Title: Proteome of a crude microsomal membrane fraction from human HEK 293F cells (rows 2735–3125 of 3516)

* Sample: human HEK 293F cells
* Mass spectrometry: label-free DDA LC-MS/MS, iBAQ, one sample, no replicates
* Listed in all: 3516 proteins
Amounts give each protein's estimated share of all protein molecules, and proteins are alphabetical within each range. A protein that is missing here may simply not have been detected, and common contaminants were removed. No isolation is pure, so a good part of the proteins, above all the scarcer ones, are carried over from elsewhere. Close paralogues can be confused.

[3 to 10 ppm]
* ABCB6
* ABHD16A
* ABHD6
* ABI2
* ABR
* ACO1
* ACOX3
* ACSS3
* ACTR10
* ACVR2B
* ADD3
* ADK
* ADSS2
* AIP
* AKAP12
* AKT3
* ALAS1
* ALKBH5
* ANAPC7
* ANKFY1
* ANXA1
* APEH
* APPL1
* ARFGAP3
* ARHGAP1
* ARHGAP17
* ARHGEF2
* ARMC6
* ARMCX2
* ARMT1
* ASCC3
* ATP2B3/ATP2B2
* B4GALT3
* BABAM1
* BAG6
* BICD2
* BRAF
* BRCC3
* BROX
* BUD23
* C2CD5
* CACNA2D1
* CAD
* CANT1
* CAPN1
* CARM1
* CARMIL1
* CARS1
* CAST
* CCAR1
* CCAR2
* CCDC18/KIF5C
* CCNB1
* CDC73
* CDK2
* CDK5
* CDK5RAP1
* CFDP1
* CHAF1B
* CHDH
* CHST14
* CLASP2
* CLUH
* CMAS
* CNOT11
* CNOT8
* CNTN1
* COASY
* COL4A2
* COPS3
* COPS4
* COPS8
* CPNE1
* CPNE8
* CRK
* CSK
* CSNK1D/CSNK1E
* CSNK1G3/CSNK1G2
* CSNK2A2
* CUL9
* CYRIB
* DCP1A
* DDX24
* DDX39A
* DFFA
* DGKE
* DNAAF5
* DNAJB1
* DNAJC21
* DNMT1
* DNPEP
* DOP1B
* DPCD
* DPP3
* DPY19L3
* DUS2
* DYNC1LI2
* EDC3
* EDC4
* EDIL3
* EEFSEC
* EGFR
* EIF4E2
* ELMO2
* ENPP1
* EPHA7
* EPPK1
* EPS15
* EPS8
* ERAP2
* ERC1
* EXOC2
* EXOC7
* EXOSC2
* EXOSC4
* EXOSC5
* FAF1
* FAM91A1
* FANCI
* FBXL20
* FNBP1L
* FOXRED2
* FSD1
* FTO
* FUT8
* FYN
* G6PD
* GALNS
* GALNT11
* GBE1
* GBF1
* GCC2
* GEMIN8
* GIT1
* GLE1
* GNAI1
* GOLGA1
* GOT1
* GPAT3
* GPC4
* GPC6
* GPS1
* GRAMD1A
* GSN
* GSTM2
* GTF2B
* GTPBP4
* HCFC1
* HDGFL2
* HELLS
* HMBS
* HPSE
* HSPA4L
* HTATSF1
* HYCC1
* IL17RA
* IMPDH1
* IQGAP3
* ITGA5
* ITPR3
* KDM1A
* KIAA1143
* KLC1
* KLC2
* KLRG2
* KPNA4
* KPNA6/KPNA5
* LANCL1
* LCMT1
* LDLR
* LMBR1/LMBR1L
* LRRC41
* LSG1
* LTA4H
* LUZP1
* LYN
* MACF1
* MAGED2
* MAP2K7
* MAT2B
* MBOAT2
* MED14
* MEMO1
* METTL3
* MFAP3/MFAP3L
* MGRN1
* MID1
* MIGA1
* MINDY4
* MLH1
* MORF4L2
* MOXD1
* MPP7
* MPRIP
* MRS2
* MSH3
* MSTO1
* MTERF3
* MTNAP1
* MTOR
* MTREX
* MYH14
* MYO19
* MYPN
* NAA25
* NBAS
* NCAPH
* NCDN
* NCK1
* NCOA2
* NIBAN1
* NIT1
* NIT2
* NKAP
* NOMO1
* NOP16
* NOSIP
* NT5DC1
* NTMT1
* OAS3
* OGA
* OMA1
* OSBPL10
* P3H2
* PAK2
* PAK4
* PAM
* PAPSS1
* PARS2
* PBK
* PCBD1
* PCF11
* PDE5A
* PDLIM7
* PDZD8
* PELO
* PFDN5
* PFKL
* PFKM
* PGLS
* PGM3
* PGP
* PHF6
* PIK3R4
* PIP5K1A
* PIR
* PLXNB2
* PM20D2
* PNKP
* PNO1
* PNPLA8
* POLG
* POLG2
* POLR2C
* PPAT
* PPFIA1
* PPME1
* PPP1R7
* PPP2R5E
* PPP3CA
* PPP4R2
* PPP6R3
* PPWD1
* PRKAG1
* PRKCI
* PRMT5
* PRPF4
* PRPF6
* PRPS1
* PSEN2
* PSMG1
* PSMG2
* PTBP3
* PTPN11
* PUM2
* PXDN
* PXK
* RAB3GAP1
* RAB3GAP2
* RAD21
* RAPGEF6/RAPGEF2
* RBM12
* RBM15
* RBM26
* RBM47
* RFC3
* RIMOC1
* RMC1
* RNF114
* RNF20
* RNH1
* RO60
* ROCK2
* RPP30
* RPUSD4
* RSAD1
* SART1
* SCFD2
* SCRN1
* SDE2
* SEC24D
* SERPINI1
* SETD3
* SKIC2
* SLC19A1
* SLC44A1
* SLC4A1AP
* SLC4A7
* SLC8A1
* SLFN11
* SMAD2
* SMARCC1
* SNW1
* SNX17
* SNX4
* SPAG7
* SPART
* SPG7
* SRC
* STK11IP
* STK4
* STRBP
* STXBP2
* SUN1
* SUSD5
* TAPT1
* TBC1D9B
* TCOF1
* TEFM
* TELO2
* TES
* THYN1
* TIGAR
* TJP1
* TLN1
* TMLHE
* TMOD3
* TNIK
* TNPO3
* TOMM34
* TOR1B
* TPBG
* TPST1
* TRAPPC8
* TRIM27
* TRIP6
* TRMT6
* TRUB2
* TSN
* TSNAX
* TTC13
* TTC5
* TTLL12
* TUBGCP2
* TUBGCP3
* TWNK
* TXNDC16
* U2SURP
* UBA5
* UBAP2
* UBE2Z
* UBLCP1
* UBXN7
* UNK
* UPF3B
* UROD
* USP16
* USP7
* USP9X
* UTRN
* VARS2
* VEZT
* VPS18
* VPS25
* VPS33B
* VPS4B
* VPS52
* WBP11
* WDR11
* WDR18
* XPNPEP1
* XPOT
* XRCC1
* YTHDC2
* YTHDF3
* ZC3H11A
* ZC3H7B
* ZFP42/YY2/YY1
* ZNF598
* ZNF622
* ZNG1B/ZNG1A/ZNG1E/…